Proliferating cell nuclear antigen (TCDM_03151), Trypanosoma cruzi

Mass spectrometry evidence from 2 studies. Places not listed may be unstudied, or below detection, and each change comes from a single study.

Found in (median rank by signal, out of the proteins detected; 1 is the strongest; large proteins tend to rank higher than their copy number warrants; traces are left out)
cultured cells  #1100 of 3400 (2 studies, 440 to 1800)
cultured cells (Trypanosoma cruzi with Rattus norvegicus)  #1100 of 3100 (1 study)

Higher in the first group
amastigotes vs epimastigotes [Trypanosoma cruzi Sylvio X10 amastigotes purified from infected H9-C2 cardiomyocyte cultures vs Trypanosoma cruzi Sylvio X10 epimastigotes from axenic culture]: 1.9x (n=4)